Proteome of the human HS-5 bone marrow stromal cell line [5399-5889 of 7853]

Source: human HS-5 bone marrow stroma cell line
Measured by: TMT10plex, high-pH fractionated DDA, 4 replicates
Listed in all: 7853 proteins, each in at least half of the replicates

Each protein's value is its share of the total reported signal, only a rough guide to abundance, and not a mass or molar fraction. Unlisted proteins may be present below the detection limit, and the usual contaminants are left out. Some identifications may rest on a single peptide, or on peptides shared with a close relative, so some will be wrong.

Gene name,Accession,Abundance (ppm)
SCML2,Q9UQR0,17
STIL,A0A0A0MR87,17
ZNF85,M0R1W3,17
SDSL,Q96GA7,17
GOLPH3L,Q5T5I6,17
DIP2C,A0A0U1RQW6,17
MAP3K6,O95382,17
VPS13D,Q5THJ4,17
PLSCR3,I3NI29,17
MAP2K7,O14733,17
SNX29,Q8TEQ0,17
GDE1,Q9NZC3,17
TRMT11,Q7Z4G4,17
COX7A2,D6RGV5,17
CNNM3,Q8NE01,17
SAMD4B,A0A087WUK6,17
MEF2D,Q14814,17
CD58,B1AMW1,17
MSL1,J3KSZ8,17
GFUS,Q13630,17
RPUSD4,Q96CM3,17
SYPL1,C9JYN0,17
PPP1R37,O75864,17
C12ORF45,A0A087WT30,17
CEP89,Q96ST8,17
ITM2B,Q9Y287,17
FBXO28,Q9NVF7,17
DNAJA3,Q96EY1,17
STS,P08842,17
CBX6,B0QXZ6,17
GYPC,P04921,17
UTP23,Q9BRU9,17
YRDC,Q86U90,17
LRRC41,A0A0B4J2G4,17
ZER1,Q7Z7L7,17
PANK2,Q9BZ23,17
SLC20A1,Q8WUM9,17
CMTM3,I3L3C2,17
SAAL1,J3KND1,17
GPD1L,Q8N335,17
SORCS2,B5MED8,17
NARF,A0A088AWN8,17
GPSM2,P81274,17
RRN3,F5H148,17
S100A16,Q96FQ6,17
CGN,Q9P2M7,17
ZFHX4,E7EVZ1,17
GSTZ1,A0A0A0MR33,17
HDHD3,Q9BSH5,17
POLR2L,P62875,17
UNC119,Q13432,17
RCOR1,Q9UKL0,17
PSAP,C9JIZ6,17
PPP1R3D,O95685,17
IFT57,Q9NWB7,17
PTPRJ,Q12913,17
CDR2,Q01850,17
FADS1,O60427,17
COMMD2,Q86X83,17
DCAF4L2,Q8NA75,17
KCNAB2,Q13303,17
TMX4,Q9H1E5,17
DPH2,Q9BQC3,17
PTPRF,P10586,17
RHOBTB3,O94955,17
MNAT1,P51948,17
SPIN1,Q9Y657,17
NT5C2,P49902,17
COPS8,E9PGT6,17
CWC25,Q9NXE8,17
FAM83G,A6ND36,17
NAGPA,Q9UK23,17
MED27,Q6P2C8,17
IDS,P22304,17
DOLPP1,A0A0A6YYB0,17
TMED4,Q7Z7H5,17
COQ8B,Q96D53,17
HABP4,Q5JVS0,17
NFKBIE,O00221,17
LHPP,Q5T1Z0,17
PRKD3,O94806,17
FIRRM,Q9NSG2,17
AURKB,J3KTD6,17
DCAF11,Q8TEB1,17
ATP5MJ,A0A0A0MTQ5,17
PPP6R2,O75170,17
HERPUD1,Q15011,17
PPP2CB,P62714,17
FCF1,G3V1S4,17
SPAG7,O75391,17
PRMT9,Q6P2P2,17
ZMIZ1,Q9ULJ6,17
MRPL14,Q6P1L8,16
BMPR1A,P36894,16
MRPL51,Q4U2R6,16
COQ5,Q5HYK3,16
AZI2,Q9H6S1,16
OPA3,Q9H6K4,16
IRF3,M0QXC8,16
SNX15,Q9NRS6,16
STARD3NL,C9JKL2,16
DNASE2,O00115,16
GMEB1,Q9Y692,16
CCP110,O43303,16
SIRT6,Q8N6T7,16
PRKD1,Q15139,16
CCNT2,O60583,16
CEP78,A8MST6,16
BRCA2,P51587,16
B3GAT3,G3V150,16
WBP4,O75554,16
CEP128,Q6ZU80,16
HDAC6,Q9UBN7,16
ANKRD40,Q6AI12,16
MPC1,A0A087WVZ0,16
DCUN1D4,Q92564,16
POLR2M,P0CAP2,16
TMEM41A,Q96HV5,16
TAP2,A0A087WYD6,16
B4GALT7,Q9UBV7,16
Mgu,P10746,16
SEPN1,H9KV50,16
KDM5C,P41229,16
GMIP,Q9P107,16
IRF2,D6R9N5,16
AMZ2,J3KRD0,16
MAEA,D6RDW4,16
RAB2B,Q8WUD1,16
TRIM13,O60858,16
TUBB2A,Q13885,16
DSTYK,Q6XUX3,16
ZNF830,Q96NB3,16
RIOX1,Q9H6W3,16
EDRF1,Q3B7T1,16
A0A087WYP2,A0A087WYP2,16
PNPLA8,A0A0C4DG51,16
LDLRAP1,Q5SW96,16
SLC6A6,A0A087WY96,16
RASSF1,Q9NS23,16
UNC13B,A0A0U1RRL2,16
COP1,Q8NHY2,16
ODAD3,A5D8V7,16
NDUFAF5,Q5TEU4,16
SDCCAG8,A0A0G2JQM2,16
KTI12,Q96EK9,16
KBTBD4,Q9NVX7,16
FAM20B,O75063,16
TMEM65,Q6PI78,16
CDCP1,Q9H5V8,16
SLC25A4,P12235,16
ACAD8,Q9UKU7,16
RNF185,A9X3U0,16
RNF216,Q9NWF9,16
CHD5,Q8TDI0,16
DDX11,Q96FC9,16
DYNC2I2,Q96EX3,16
ALG11,Q2TAA5,16
TTI2,E5RIH5,16
C6ORF10,A0A087WYQ2,16
ITPRIPL2,Q3MIP1,16
HSD17B2,H3BS44,16
TAF12,Q16514,16
PSEN1,P49768,16
MMTAG2,Q9BU76,16
TSSK3,Q96PN8,16
GEMIN8,Q9NWZ8,16
GHDC,K7ESN3,16
LRRC8D,Q7L1W4,16
ZNF609,E7ERY8,16
BRPF1,P55201,16
KANSL1,A0A0G2JNB1,16
MALSU1,Q96EH3,16
TOM1L1,I3L4I4,16
GGA2,Q9UJY4,16
EMB,Q6PCB8,16
GPT2,Q8TD30,16
VEZF1,J3QSH4,16
ETS1,P14921,16
PDF,Q9HBH1,16
AP1S2,P56377,15
KGD4,P82909,15
ZFX,E9PEP7,15
SECISBP2L,Q93073,15
DENND4A,A0A0U1RR27,15
PTAR1,Q7Z6K3,15
FAM32A,K7EIY1,15
PTRH2,J3KQ48,15
ZC2HC1A,Q96GY0,15
DHCR24,Q15392,15
ZFAND3,H0Y398,15
TMEM259,Q4ZIN3,15
SEMA4C,Q9C0C4,15
HUS1,O60921,15
GPN1,Q9HCN4,15
PDCD1LG2,Q9BQ51,15
DHRS9,Q9BPW9,15
OSBPL5,Q9H0X9,15
PDK1,Q15118,15
G3V3Y1,G3V3Y1,15
RHBDD3,Q9Y3P4,15
PAPOLG,Q9BWT3,15
FOXP1,A0A0B4J2F3,15
BRD9,Q9H8M2,15
ABHD10,Q9NUJ1,15
JPT2,Q9H910,15
FAM213B,J3KRV9,15
COMMD8,Q9NX08,15
TTC7B,Q86TV6,15
SNAPC5,H3BQA0,15
SLC25A10,Q9UBX3,15
TGFB1,P01137,15
FBXO21,O94952,15
DYNLT3,A6NGJ0,15
HINT3,Q9NQE9,15
ZC3H8,A0A0C4DGZ1,15
SYT4,Q9H2B2,15
MYO9A,B2RTY4,15
TRIM44,Q96DX7,15
SNRNP27,Q8WVK2,15
JAM2,P57087,15
ELMOD2,D6RBS5,15
CRBN,J3QT87,15
SMAD3,P84022,15
UBE2E2,Q96LR5,15
NOMO1,A0A087X117,15
SESN2,P58004,15
PAAT,Q9H8K7,15
KCNQ5,A0A0A0MRC8,15
ATG101,Q9BSB4,15
PLAUR,Q03405,15
TACC2,O95359,15
FNIP1,Q8TF40,15
P4HTM,Q9NXG6,15
DYNC2LI1,Q8TCX1,15
TYW1,Q9NV66,15
C8ORF58,H0YAZ5,15
TAF2,Q6P1X5,15
SPHK1,Q9NYA1,15
EZH1,A0A0A0MSY9,15
PROCR,A0A0U1RQQ4,15
TK2,A0A0A0MSY7,15
ZNF789,Q5FWF6,15
UBXN8,A0A087WT23,15
WDR45,A6NM71,15
AP5S1,Q9NUS5,15
LYRM2,E5RG38,15
GPRASP3,Q6PI77,15
RPAIN,Q86UA6,15
CDK8,F5H6D4,15
SH3BP5L,Q7L8J4,15
DNAJC17,Q9NVM6,15
APPBP2,Q92624,15
MAP4K2,A0A0A6YYA7,15
FGFR1OP2,Q9NVK5,15
APC,P25054,15
FYN,P06241,15
ATP2B3,Q16720,15
BICC1,Q9H694,15
MRPS24,Q96EL2,15
TIMELESS,Q9UNS1,15
GINS1,Q14691,15
MRPS14,O60783,15
USP53,Q70EK8,15
CACUL1,Q86Y37,15
SNRPGP15,A8MWD9,15
PIGO,Q8TEQ8,15
VPS25,K7EKV4,15
ITFG1,Q8TB96,15
BTBD1,Q9H0C5,15
MSL2,Q9HCI7,15
DERL1,Q9BUN8,15
NUDT4,Q9NZJ9,15
BICD1,A8MVZ6,15
PIK3R3,F6TDL0,15
SLC44A2,Q8IWA5,15
NOMO2,Q5JPE7,15
LIN9,C9J5J4,15
UQCR10,Q9UDW1,15
OSBPL6,Q9BZF3,15
KLF16,Q9BXK1,14
PTGR3,Q8N4Q0,14
CPVL,Q9H3G5,14
TRMT112,Q9UI30,14
SUPT4H1,P63272,14
EXOC6,E7EW84,14
MAGI1,H7C4U7,14
ZCCHC9,Q8N567,14
ENOSF1,Q7L5Y1,14
TEAD3,Q99594,14
R3HDM2,B5MCU0,14
PTDSS2,Q9BVG9,14
TUBA1C,F5H5D3,14
SLC25A17,F8WE74,14
RRP36,Q96EU6,14
MYO1A,Q9UBC5,14
CAB39L,B7ZBJ4,14
EFNB2,P52799,14
NSMCE4A,Q9NXX6,14
STXBP6,Q8NFX7,14
CTSH,A0A087X0D5,14
COL4A2,P08572,14
TRIAP1,O43715,14
TRIM24,A0A087X1V3,14
ING5,E9PEN0,14
SNX13,Q9Y5W8,14
TBL1X,O60907,14
ZNF24,P17028,14
RAB11B,Q15907,14
KDM5A,F5H1F7,14
SERP1,C9JUH5,14
TEFM,Q96QE5,14
SYNGR2,O43760,14
KANSL2,F8VX10,14
AP1AR,Q63HQ0,14
PTP4A1,Q93096,14
C12orf75,F8VQD4,14
CLGN,O14967,14
C16ORF13,A0A087WYU2,14
DOCK6,Q96HP0,14
YBEY,P58557,14
MYL6B,P14649,14
ISOC2,K7EKW4,14
SLC37A4,O43826,14
LATS1,O95835,14
INSR,P06213,14
ZNF280D,Q6N043,14
CHEK2,O96017,14
LPCAT4,Q643R3,14
PSMB10,P40306,14
PPP2R2D,Q66LE6,14
CTU2,H3BSW6,14
EVA1A,B8ZZF5,14
MICALL2,Q8IY33,14
KNSTRN,Q9Y448,14
ZNF263,I3L0N0,14
MRPS11,P82912,14
RSRC1,C9J713,14
ZBTB40,F8WAI8,14
NFAT5,O94916,14
MYADM,C9J5M0,14
GDA,Q9Y2T3,14
FZD2,Q14332,14
LYN,P07948,14
ATP5MF,P56134,14
PI4K2B,Q8TCG2,14
MTG2,Q9H4K7,14
CLMP,Q9H6B4,14
TREX1,Q5TZT0,14
TRAF7,Q6Q0C0,14
FBLL1,A6NHQ2,14
KIF22,Q14807,14
SMYD3,Q9H7B4,14
IFIH1,Q9BYX4,14
MAU2,Q9Y6X3,14
BRF1,F8VS36,14
CTDSPL2,Q05D32,14
OAS3,Q9Y6K5,14
CYP2U1,Q7Z449,14
FER1L4,A9Z1Z3,14
NFRKB,Q6P4R8,14
DHRSX,C9JB06,14
MRPL55,Q7Z7F7,14
ATRAID,C9JA62,14
CCDC97,Q96F63,14
CLN3,B4DFF3,14
LDAH,B5MDU6,14
NAA38,I3L3Z2,14
G6PC3,Q9BUM1,14
SENP6,Q9GZR1,14
YPEL5,P62699,14
SMPDL3A,Q92484,13
SAMD1,Q6SPF0,13
FEM1B,Q9UK73,13
DPH1,I3L1H5,13
RGPD5,Q99666,13
EPHB4,P54760,13
SPIRE1,Q08AE8,13
TNRC6B,Q9UPQ9,13
CFAP298-TCP10L,H7BZW1,13
NR2F2,P24468,13
NAT9,J3KT72,13
RNF146,Q9NTX7,13
NEFL,P07196,13
KMT2D,O14686,13
PJA2,O43164,13
ERCC1,P07992,13
TSHZ3,Q63HK5,13
PLEKHG4,Q58EX7,13
TRIM11,Q96F44,13
ARRB2,P32121,13
CIC,I3L2J0,13
IRF2BPL,Q9H1B7,13
SSSCA1,H0YEB6,13
PDCD2,F5H4V9,13
TMEM167A,Q8TBQ9,13
ARHGAP31,Q2M1Z3,13
ESS2,Q96DF8,13
SPCS1,Q9Y6A9,13
TMEM38B,A0A0A0MRS4,13
CRY1,Q16526,13
FBXO3,E9PJM3,13
KLHL9,Q9P2J3,13
LCMT2,O60294,13
BLTP3A,Q6BDS2,13
TWSG1,Q9GZX9,13
DCP1A,Q9NPI6,13
HDHD2,K7EQD2,13
TRUB2,O95900,13
CCSER2,Q9H7U1,13
TNIP1,A0A0A0MRZ4,13
CEP350,Q5VT06,13
SQLE,Q14534,13
PUS3,Q9BZE2,13
BBS1,E9PMB7,13
CALHM5,Q8N5C1,13
C2CD2,Q9Y426,13
LIX1L,Q8IVB5,13
FBXW2,Q4VXH1,13
CTAGE15,A4D2H0,13
MARCHF8,Q5T0T0,13
COA6,Q5JTJ3,13
NRF1,Q16656,13
MTFMT,Q96DP5,13
KAT8,Q9H7Z6,13
MLST8,Q9BVC4,13
NECAP1,Q8NC96,13
EIF1AX,P47813,13
METTL7A,F8VQX6,13
SLC1A3,A0A087WT87,13
IFI30,P13284,13
TMED8,Q6PL24,13
MBD3,K7EIE8,13
CDK11A,Q5QPR3,13
AMACR,D6RB81,13
NUBP1,P53384,13
KIF18A,Q8NI77,13
GORAB,Q5T7V8,13
ZNF592,Q92610,13
MCRS1,Q96EZ8,13
LYSMD3,Q7Z3D4,13
SDR39U1,Q9NRG7,13
RPLP1,P05386,13
RNF41,F8VNZ6,13
LSM1,O15116,13
CLDND1,A0A0R4J2F2,13
PHAF1,Q9BSU1,13
MLF2,Q15773,13
FBXO9,Q9UK97,13
CDCA8,Q53HL2,13
MGAT4B,Q9UQ53,13
AJUBA,Q96IF1,13
BNC2,B1APH0,13
CDC42EP4,Q9H3Q1,13
SYDE1,Q6ZW31,13
SLC25A25,Q6KCM7,13
PPP1R13L,Q8WUF5,13
CDAN1,Q8IWY9,13
SLC12A7,A0A0G2JNW7,13
WWC3,A0A0A0MSQ8,13
MCEE,F5GZ54,13
RABAC1,M0R3D4,13
GPR176,Q14439,13
TRMU,O75648,13
ZNF428,M0QXZ5,13
WASF1,Q92558,13
SMG7,E9PD50,13
NADK,O95544,13
POLE2,P56282,13
CDKL5,O76039,13
ORC6,H3BT22,13
VPS37B,F5H4M0,13
FAAP100,Q0VG06,13
TRAPPC6B,Q86SZ2,13
MPHOSPH9,Q99550,13
CARD19,Q96LW7,13
FXN,C9JAX1,13
NDUFB1,O75438,12
GRAMD3,D6REP5,12
RCOR2,Q8IZ40,12
TTC39B,Q5VTQ0,12
CSNK1D,H7BYT1,12
SKA3,Q8IX90,12
PRR12,Q9ULL5,12
ACVR1,Q04771,12
SLC39A8,Q9C0K1,12
KLHDC4,Q8TBB5,12
LPIN2,Q92539,12
HSD17B7,P56937,12
TNFAIP3,P21580,12
CDCA7L,Q96GN5,12
EZH2,Q15910,12